Title: Paw skin sphingolipids in mice on a serine/glycine-free versus a complete high fat diet

Male C57BL/6J mice were fed a high fat diet for 24 weeks, either complete or lacking serine and glycine. Paw skin sphingolipids were then measured by targeted LC-MS/MS. Serine-palmitoyltransferase normally condenses serine with palmitoyl-CoA. When serine is scarce it uses alanine instead, producing 1-deoxysphingolipids that cannot be converted to complex sphingolipids or easily degraded.

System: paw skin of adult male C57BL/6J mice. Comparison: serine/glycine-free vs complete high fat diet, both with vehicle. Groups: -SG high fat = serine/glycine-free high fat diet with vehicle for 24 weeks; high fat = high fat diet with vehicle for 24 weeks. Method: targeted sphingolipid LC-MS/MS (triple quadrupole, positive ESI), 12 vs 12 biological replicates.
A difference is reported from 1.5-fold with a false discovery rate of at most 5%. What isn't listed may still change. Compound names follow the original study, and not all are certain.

Of 47 compounds tested, 9 were higher and none lower in “-SG high fat” than in “high fat”.

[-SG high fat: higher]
Compound	Factor	Consistent replicates
Cer 18:0;O/18:0	2.5×	12/12
Cer 18:1;O/24:1	2.3×	12/12
Cer 18:1;O/22:0	2.2×	11/12
Cer 18:0;O/20:0	1.8×	12/12
Cer 18:1;O/24:0	1.7×	11/12
Cer 18:0;O/23:0	1.7×	12/12
Cer 18:1;O/18:0	1.7×	11/12
Cer 18:0;O/22:0	1.6×	12/12
Cer 18:0;O/24:0	1.5×	12/12

Most species that rise are 1-deoxyceramides or 1-deoxydihydroceramides (single-oxygen base), as expected if serine-palmitoyltransferase switches to alanine when dietary serine is withdrawn. Two, Cer 18:0;O3/24:1 and Cer 18:1;O3/23:0, carry three oxygens and are not 1-deoxy species.